## TG 11:0_18:1_18:3

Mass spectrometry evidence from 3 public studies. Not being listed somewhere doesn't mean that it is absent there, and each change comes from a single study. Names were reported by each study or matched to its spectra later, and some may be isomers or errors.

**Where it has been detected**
white adipose tissue (Homo sapiens) — 1 study
brown adipose tissue (Mus musculus) — 1 study
kidney (Mus musculus) — 1 study
testis (Mus musculus) — 1 study
white adipose tissue (Mus musculus) — 1 study
adipose tissue (Mus musculus) — 1 study